**Plasmodium berghei PBANKA_1009500 (NAD(P)H-dependent glutamate synthase, putative)**

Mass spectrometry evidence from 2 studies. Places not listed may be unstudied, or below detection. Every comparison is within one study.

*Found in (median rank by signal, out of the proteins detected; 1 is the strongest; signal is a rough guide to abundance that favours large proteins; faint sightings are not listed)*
• zygotes — rank 330 of 1200 (1 study)

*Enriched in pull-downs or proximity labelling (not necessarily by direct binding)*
• anti-RFP pull-downs from Plasmodium berghei ANKA gametocytes | mCherry-PP1c pull-down vs wild-type control pull-down | 8.3x (n=5)
• anti-RFP pull-downs from Plasmodium berghei ANKA schizonts | mCherry-PP1c pull-down vs wild-type control pull-down | 10x (n=5)